clpX, ATP-dependent Clp protease ATP-binding subunit ClpX, Cupriavidus metallidurans

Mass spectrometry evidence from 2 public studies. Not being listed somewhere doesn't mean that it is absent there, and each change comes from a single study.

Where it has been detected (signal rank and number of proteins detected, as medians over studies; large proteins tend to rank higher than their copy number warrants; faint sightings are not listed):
  cultured cells: rank 400 of 1900 (2 studies, 190 to 610)

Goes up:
  copper (5 days) vs untreated — Cupriavidus metallidurans CH34 cells in mineral water — 2× (n=3)
  copper ions (4 days) vs untreated — Cupriavidus metallidurans CH34 cells in mineral water — 2× (n=3)